== Nucleosome assembly protein 1 (NAP1), Candida albicans [Q5AAI8] ==

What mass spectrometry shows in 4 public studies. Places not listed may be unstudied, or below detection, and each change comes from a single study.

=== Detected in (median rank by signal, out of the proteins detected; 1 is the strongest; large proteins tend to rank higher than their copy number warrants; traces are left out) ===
- cultured cells [rank 490 of 3600 (3 studies, 210 to 520)]
- bone marrow-derived macrophages (Mus musculus with Candida albicans) [rank 2300 of 9300 (1 study)]

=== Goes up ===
- Candida albicans SC5314 cells; YNB-NAG vs YNB minimal medium: 1.6-fold (n=4)